# Oryza sativa Germin-like protein 1-1 (GER4)

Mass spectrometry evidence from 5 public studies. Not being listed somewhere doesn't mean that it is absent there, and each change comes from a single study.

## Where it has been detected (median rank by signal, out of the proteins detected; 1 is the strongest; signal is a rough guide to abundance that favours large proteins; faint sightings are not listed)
• leaf; rank 810 of 7500 (3 studies, 110 to 5000)
• seedling; rank 1600 of 4200 (1 study)
• shoot; rank 1700 of 4300 (1 study)
• shoot (Oryza sativa with Rhizoctonia solani); rank 1900 of 4300 (1 study)

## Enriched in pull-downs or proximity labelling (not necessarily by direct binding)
• pull-downs from native extracts of 2-week-old rice seedlings | pull-down from GPX1-overexpressing line vs wild type | 3.1-fold (n=3)